## Serum metabolites in mice with orthotopic pancreatic tumors fed a 1% choline diet versus control diet

Mice carrying orthotopically implanted pancreatic ductal adenocarcinoma were fed either a 1% choline-supplemented diet or an ingredient-matched control diet for three weeks before serum collection. Gut bacteria convert dietary choline to trimethylamine, which the liver oxidizes to trimethylamine N-oxide (TMAO). TMAO is usually regarded as a harmful metabolite linked to cardiovascular disease, but this study found that it enhances anti-tumor immunity. Choline is also oxidized to betaine, which donates a methyl group to homocysteine to give dimethylglycine; dimethylglycine is then oxidatively demethylated to sarcosine.

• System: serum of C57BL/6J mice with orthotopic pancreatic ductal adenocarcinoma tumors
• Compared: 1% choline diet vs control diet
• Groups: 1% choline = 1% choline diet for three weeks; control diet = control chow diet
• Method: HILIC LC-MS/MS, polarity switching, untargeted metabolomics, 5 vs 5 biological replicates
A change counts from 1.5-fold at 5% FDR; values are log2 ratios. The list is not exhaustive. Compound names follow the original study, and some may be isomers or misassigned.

Of 189 compounds compared, 4 were higher and none lower in “1% choline” than in “control diet”.

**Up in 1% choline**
Trimethylamine: +5.5, 5/5 agree; Trimethylamine N-oxide: +4.0, 5/5 agree; Sarcosine: +1.3, 5/5 agree; Dimethylglycine: +0.7, 5/5 agree.

The rises in trimethylamine and trimethylamine N-oxide reflect microbial and hepatic processing of the extra dietary choline. Sarcosine and dimethylglycine, products of stepwise betaine demethylation, increase more modestly, consistent with greater flux through choline oxidation.